## CUL2, CULLIN_2 domain-containing protein, Gallus gallus

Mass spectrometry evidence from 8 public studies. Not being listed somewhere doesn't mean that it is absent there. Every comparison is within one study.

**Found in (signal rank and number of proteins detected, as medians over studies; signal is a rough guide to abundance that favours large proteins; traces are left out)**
- DT40 cells  #1900 of 5100 (2 studies, 1600 to 2100)
- chondrogenic micromass culture  #2100 of 5900 (1 study)
- embryonic fibroblasts  #1600 of 2300 (1 study)
- midbrain  #2600 of 5800 (1 study)
- brain  #2800 of 6300 (1 study)
- liver  #2700 of 5300 (1 study)
- bursa of Fabricius (Gallus gallus with Reticuloendotheliosis virus)  #3500 of 5600 (1 study)